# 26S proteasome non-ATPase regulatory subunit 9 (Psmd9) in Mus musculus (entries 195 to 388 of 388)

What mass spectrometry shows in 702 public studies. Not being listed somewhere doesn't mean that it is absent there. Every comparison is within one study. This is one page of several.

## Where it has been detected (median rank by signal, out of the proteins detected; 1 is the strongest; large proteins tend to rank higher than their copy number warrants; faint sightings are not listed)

• cortical GFP-negative cells  #1500 of 3900 (2 studies, 1200 to 1900)
• visceral adipose tissue  #2000 of 6300 (2 studies, 800 to 3100)
• bone marrow-derived macrophages  #1500 of 3600 (13 studies, middle half 1100 to 1700)
• Hoxb8 progenitor cells  #1700 of 4800 (1 study)
• colonic mucus  #970 of 1500 (1 study)
• blood basophils  #1500 of 3700 (1 study)
• primary myoblasts  #1800 of 5000 (2 studies, 780 to 2800)
• cortex  #1600 of 4200 (3 studies, 940 to 1900)
• TtT/GF cells  #1100 of 2000 (1 study)
• cardiac endothelial cells  #1200 of 2100 (1 study)
• Pfa1 embryonic fibroblasts  #1100 of 1900 (1 study)
• colon epithelial cells  #2100 of 6800 (3 studies, 1100 to 3300)
• naive CD4+ T cells  #1600 of 3800 (3 studies, 870 to 1800)
• bone marrow monocytes  #1600 of 4100 (1 study)
• forebrain  #2200 of 7600 (1 study)
• primary neurons  #2500 of 9200 (1 study)
• embryonic stem cells  #1800 of 5000 (23 studies, middle half 1400 to 2200)
• CLU177 cells  #1700 of 4100 (1 study)
• pericytes  #1800 of 5000 (1 study)
• cerebrospinal fluid  #1400 of 2800 (1 study)
• spinal cord  #1500 of 3400 (4 studies, 1000 to 1900)
• kidney  #1900 of 5500 (20 studies, middle half 1700 to 2200)
• LLC cells  #1900 of 5500 (1 study)
• pre-B cells  #1400 of 3000 (2 studies, 1400 to 1500)
• brain endothelial cells  #1800 of 4900 (4 studies, 1700 to 2100)
• leukemia stem cells  #2100 of 6100 (2 studies, 1500 to 2600)
• Ba/F3 cells  #2000 of 5700 (1 study)
• peritoneal exudate cells  #1800 of 4700 (1 study)
• aortic root  #1300 of 2400 (1 study)
• forepaw  #1600 of 3500 (1 study)
• cortical cultures (Mus musculus with Human alphaherpesvirus 1)  #1700 of 4100 (1 study)
• pancreas  #2300 of 7400 (2 studies, 2200 to 2400)
• T cells  #2100 of 6100 (3 studies, 1300 to 2200)
• lineage-negative bone marrow cells  #1700 of 4000 (1 study)
• B16 cells  #2100 of 5600 (1 study)
• γδT17 cells  #2100 of 6100 (1 study)
• J774A.1 cells  #2100 of 5900 (1 study)
• gastruloids  #2000 of 5000 (1 study)
• lung tumor-derived cells  #1200 of 1800 (1 study)
• dentate gyrus granule cell layer  #1700 of 3700 (1 study)
• thalamus  #2600 of 8800 (1 study)
• cortico-hippocampal neurons  #1700 of 3800 (1 study)
• monocytic MDSCs  #1200 of 1900 (1 study)
• corpus callosum  #2000 of 5100 (2 studies, 1800 to 2300)
• bone marrow-derived macrophages (Mus musculus with Mycobacterium avium)  #1300 of 2100 (1 study)
• kidney medullary cells  #1800 of 4200 (1 study)
• cecum  #1900 of 4200 (1 study)
• hippocampal CA pyramidal cell layer  #1800 of 3800 (1 study)
• spinal cord neural stem cells  #2100 of 5400 (1 study)
• colon  #2000 of 4800 (7 studies, 1200 to 2500)
• marginal zone B cells  #2000 of 4900 (1 study)
• splenic marginal zone B cells  #2000 of 4900 (1 study)
• naive CD8+ T cells  #2000 of 4700 (2 studies, 1900 to 2000)
• reprogrammed hepatocytes  #1800 of 3800 (1 study)
• cardiomyocytes  #2200 of 5800 (2 studies, 1400 to 3000)
• activated splenocytes  #2100 of 5000 (1 study)
• LM3 cells  #2200 of 5800 (1 study)
• bone marrow-derived dendritic cells (Mus musculus with Murine coronavirus)  #1500 of 2600 (1 study)
• spleen B cells  #2200 of 5900 (2 studies, 1900 to 2600)
• AML cells  #2200 of 5600 (1 study)
• hepatocytes  #2100 of 5300 (4 studies, 360 to 2900)
• Hoxb8-FL cells  #1500 of 2600 (1 study)
• Y1 cells  #1700 of 3400 (1 study)
• Th17 cells  #2000 of 4600 (2 studies, 1400 to 2600)
• lung fibroblasts  #2600 of 7100 (1 study)
• liver endothelial cells  #2000 of 4100 (1 study)
• lymph node T cells  #2600 of 7000 (1 study)
• Purkinje cells  #1600 of 2600 (1 study)
• liver-recruited macrophages  #2100 of 4600 (1 study)
• lung neutrophils  #2000 of 4000 (2 studies, 1900 to 2100)
• back skin  #1900 of 3600 (1 study)
• cortical neurons (Mus musculus with West Nile virus)  #2300 of 4800 (1 study)
• cortical thymic epithelial cells  #1800 of 2900 (1 study)
• dorsal root ganglion  #2900 of 7900 (3 studies, 2300 to 3200)
• intestinal organoids  #2400 of 5300 (2 studies, 1800 to 3000)
• MIN6 cells  #2500 of 5600 (2 studies, 1900 to 3100)
• iKras PDAC cells  #2400 of 5100 (1 study)
• embryo head  #2900 of 7400 (1 study)
• bone marrow-derived dendritic cells  #1800 of 2900 (2 studies, 1600 to 2000)
• spinal cord macrophages  #3000 of 8400 (1 study)
• brown adipose tissue  #2400 of 5300 (6 studies, 1500 to 3400)
• blood myeloid cells  #2600 of 6000 (1 study)
• muscle satellite cells  #1800 of 2700 (1 study)
• heart infarct border zone  #1800 of 2900 (1 study)
• intestinal epithelial cells  #2900 of 7300 (1 study)
• B cells  #2800 of 6800 (2 studies, 1500 to 4100)
• kidney tubules  #2700 of 6100 (2 studies, 2400 to 3000)
• prefrontal cortex  #2600 of 5600 (4 studies, 1600 to 2800)
• bone marrow pro/pre-B cells  #2300 of 4200 (1 study)
• fibroblasts  #2800 of 6400 (2 studies, 1900 to 3700)
• forebrain excitatory neurons  #2400 of 4700 (1 study)
• Hoxb8-derived neutrophils  #2200 of 3900 (1 study)
• alveolar macrophages  #2300 of 4000 (1 study)
• glomerular endothelial cells  #2300 of 4000 (1 study)
• circle of Willis  #2300 of 4000 (1 study)
• Th2 cells  #3100 of 7200 (2 studies, 2800 to 3500)
• ML-1 cells  #3200 of 7000 (1 study)
• mixed forebrain culture  #2200 of 3300 (1 study)
• sublingual gland  #2400 of 3900 (1 study)
• spinal cord stem cell cultures  #2700 of 4900 (1 study)
• nucleus pulposus  #2600 of 4300 (1 study)
• small intestine epithelium  #2700 of 4200 (2 studies, 1900 to 3400)
• submandibular gland  #2600 of 3900 (1 study)
• colon epithelium (Mus musculus with Citrobacter rodentium)  #3300 of 6300 (1 study)
• cultured hippocampal neurons  #2900 of 4400 (1 study)
• MH22a cells  #3500 of 6300 (1 study)
• proximal colon  #3500 of 5900 (1 study)
• distal colon  #3500 of 6000 (1 study)
• N9 microglia  #3900 of 6300 (1 study)
• ileum  #4000 of 6100 (1 study)

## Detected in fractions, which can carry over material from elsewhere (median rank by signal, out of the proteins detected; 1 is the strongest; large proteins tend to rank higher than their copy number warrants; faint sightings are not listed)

• striatum synaptosomes, synaptosomes  #140 of 2500 (1 study)
• cancer-associated fibroblasts, culture medium  #310 of 3400 (1 study)
• T-cell blasts, T-cell immunological synaptosomes  #410 of 3300 (1 study)
• cortical neuron neurites, neurites  #520 of 4500 (1 study)
• MC38 cells, culture medium  #370 of 1800 (1 study)
• mesothelial cells, cytosol  #610 of 4200 (1 study)
• bone marrow, cytoplasm  #880 of 7300 (1 study)
• small intestinal epithelial cells, cytosol  #740 of 4900 (1 study)
• cerebral cortex, cytosol  #1000 of 8200 (1 study)
• hippocampus, cytosol  #1000 of 7800 (1 study)
• primary hepatocytes, culture medium  #620 of 2900 (1 study)
• cortical neurons, membranes  #560 of 2100 (1 study)
• MH-S cells, extracellular vesicles  #800 of 4300 (1 study)
• stem cells, chromatin  #840 of 4300 (1 study)
• C2C12 cells, cytoplasm  #1100 of 6900 (1 study)
• gonadal white adipocytes, culture medium  #1100 of 6900 (1 study)
• bone marrow neutrophils, neutrophil extracellular traps  #910 of 4600 (1 study)
• liver, post-nuclear supernatant  #840 of 3800 (1 study)
• T-cell blasts, exosomes  #820 of 3500 (1 study)
• kidney, nuclear extract  #1300 of 7200 (1 study)
• iKras PDAC cells, OOPS organic phase  #780 of 2600 (1 study)
• skeletal muscle, soluble fraction  #880 of 3100 (1 study)
• hepatic stellate cells, cytosol  #910 of 3100 (1 study)
• bone marrow neutrophils, neutrophil extracellular traps (Mus musculus with SFTS virus)  #1200 of 4200 (1 study)
• gastrocnemius muscle, soluble fraction  #1200 of 4300 (1 study)
• cerebral cortex, synaptosomes  #1600 of 8100 (1 study)
• liver, nuclear extract  #1500 of 6500 (1 study)
• liver, cytoplasm  #1700 of 6600 (1 study)
• hippocampus, synaptosomes  #1700 of 6600 (2 studies, 1400 to 1900)
• lung, nuclear extract  #1800 of 7400 (1 study)
• cortical neuron soma, soma  #1600 of 5800 (1 study)
• brain microvessels, microvascular fragments  #2200 of 9100 (1 study)
• bone marrow, membranes  #2300 of 8900 (1 study)

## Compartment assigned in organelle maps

• cytosol  E14TG2a cells
• cytoplasm  liver

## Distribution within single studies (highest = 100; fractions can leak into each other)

• thymus 100, spleen 65, lung 34, kidney 14
• late 2-cell embryo 100, 4-cell embryo 88, late 1-cell embryo 75, MII oocytes 73, down to blastocyst 27
• liver 100, kidney 64, brain 57
• liver 100, skeletal muscle 78, heart 76, kidney 67, down to stomach 27
• sciatic nerve 100, paw skin 58, dorsal spinal cord 43, dorsal root ganglion 32
• fractions of neural stem cells: cytosol 100, whole 47, nucleus 5
• fractions of 4T1 cells: large extracellular vesicles 100, blebbisomes 94, small extracellular vesicles 89, 2800 g pellet 83, down to motile vesicles 47

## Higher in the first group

• 12 weeks high-fat diet vs chow diet, in wild type [brown adipose tissue of mice]: 1.7× (n=4)
• 120 h vs 0 h [mouse embryonic stem cell-derived gastruloids]: 1.5× (n=3)
• 72 h vs 0 h [mouse embryonic stem cell-derived gastruloids]: 1.7× (n=3)
• 96 h vs 0 h [mouse embryonic stem cell-derived gastruloids]: 1.5× (n=3)
• Pam3CSK4 (100 ng/mL, 6 h) vs untreated [immortalized bone-marrow-derived macrophages from mice]: 1.6× (n=3)
• postnatal day 30 vs postnatal day 1, wild type [whole lenses of postnatal day 30 C57BL/6J mice vs whole lenses of postnatal day 1 C57BL/6J mice]: 1.4× (n=3)
• hepatocyte Tsc1 knockout vs wild type [livers of adult female mice after 24 h fasting]: 1.3× (n=4)
• valinomycin with oleic acid vs valinomycin alone [mouse NIH-3T3 fibroblasts]: 2.5× (n=3)
• postnatal day 15 vs day 10 [oocytes isolated from mouse ovaries]: 2.2× (n=6)

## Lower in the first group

• blastocyst vs full-grown oocyte [blastocysts from C57BL/6J female x PWK/PhJ male mice, cultured in vitro from 8-cell embryos vs full-grown oocytes of C57BL/6J female mice]: 3.7× (n=2)
• wild-type C. rodentium-attached cells (6 dpi) vs uninfected [EpCAM+ colonic epithelial cells sorted from distal colon of C57BL/6 mice]: 2.1× (n=3)
• CRM12 C. rodentium-attached cells (6 dpi) vs uninfected [EpCAM+ colonic epithelial cells sorted from distal colon of C57BL/6 mice]: 2.2× (n=3)
• C. rodentium-attached vs non-attached cells, CRM12 infection at 6 dpi [EpCAM+ colonic epithelial cells sorted from distal colon of C57BL/6 mice]: 1.4× (n=3)
• CYLD-deficient vs wild-type, day 3 of reprogramming [mouse embryonic fibroblasts and early iPSC colonies during reprogramming with Yamanaka factors]: 2.1× (n=3)
• CYLD-deficient vs wild-type, day 4 of reprogramming [mouse embryonic fibroblasts and early iPSC colonies during reprogramming with Yamanaka factors]: 2.1× (n=3)
• COX10 knockout vs wild type [gastrocnemius muscle of adult male mice]: 1.6× (n=3)
• Ssbp1 knockout vs control [ultrapure mitochondria isolated from hearts of 17-week-old mice]: 2.1× (n=5)
• osmotic stress (sucrose 450 mosm/L, 24 h) vs control medium, both Bpgm knockdown [mouse embryonic fibroblast (MEF) cells]: 1.5× (n=5)
• 4F mini-oocytes (day 21) vs in vivo fully grown oocytes [oocyte-like cells (mini-oocytes) induced in culture from mouse embryonic stem cells vs fully grown oocytes collected from ovaries of mice]: 5.9× (n=3)
• 8F mini-oocytes (day 21) vs in vivo fully grown oocytes [oocyte-like cells (mini-oocytes) induced in culture from mouse embryonic stem cells vs fully grown oocytes collected from ovaries of mice]: 3.9× (n=3)
• valinomycin vs vehicle [mouse NIH-3T3 fibroblasts]: 1.8× (n=3)
• cycloheximide vs control [mouse NIH/3T3 fibroblasts]: 2.2× (n=4)
• 24 h 2D culture of primary hepatocytes vs whole liver [primary hepatocytes isolated from liver of adult male C57BL/6NTac mice and 2D-cultured vs liver of adult male C57BL/6NTac mice]: 2.9× (n=8)
• DMXAA (4 h) vs DMSO [serum-free conditioned medium of mouse RAW264.7 macrophage cells]: 1.6× (n=3)
• 4 weeks vs 1 week of age [spleen of C57BL/6J mice]: 1.9× (n=10)

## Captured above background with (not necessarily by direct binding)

• ATG7(2) pull-down vs empty vector pull-down [anti-FLAG pull-downs from Atg7 knockout mouse embryonic fibroblasts]: 2.2× (n=3)

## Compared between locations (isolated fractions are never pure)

• MoVes vs small EVs [extracellular vesicles from mouse 4T1 breast cancer cells]: 1.7× lower (n=3)
• MoVes vs large EVs [extracellular vesicles from mouse 4T1 breast cancer cells]: 2.4× lower (n=3)
• brain capillary fraction vs whole brain lysate [Mus musculus]: 2.2× lower (n=4)
• liver vs brain [Mus musculus]: 1.7× higher (n=2)
• lung vs kidney [Mus musculus]: 1.9× higher (n=3)
• mesangial cells vs endothelial cells [Mus musculus]: 1.6× lower (n=5)
• nucleus vs whole cell input [mouse neural stem cells]: 9.5× lower (n=4)
• nucleus vs cytosol [mouse neural stem cells]: 21× lower (n=4)
• podocytes vs endothelial cells [Mus musculus]: 1.6× lower (n=5)
• epithelial cell-enriched fraction vs whole jejunum tissue [Mus musculus]: 1.6× lower (n=9)
• TIS vs parental cell lysate [Mus musculus T-cell blasts]: 5.3× higher (n=3)
• exosomes vs parental cell lysate [Mus musculus T-cell blasts]: 35× lower (n=3)
• TIS vs parental cell lysate [Mus musculus T-cell blasts]: 67× lower (n=3)
• exosomes vs parental cell lysate [Mus musculus T-cell blasts]: 2.1× higher (n=3)

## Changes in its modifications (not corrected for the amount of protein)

• S128 phosphorylation (Q9CR00): 32 °C vs 37 °C, both in 350 mOsm/l medium [quiescent primary lung fibroblasts from mice, grown to confluence in culture]: 1.7× higher (n=2)
• S2 phosphorylation (Q9CR00): JAK2 V617F vs wild-type JAK2, both untreated [mouse Ba/F3 pro-B cells expressing JAK2]: 1.8× lower (n=4)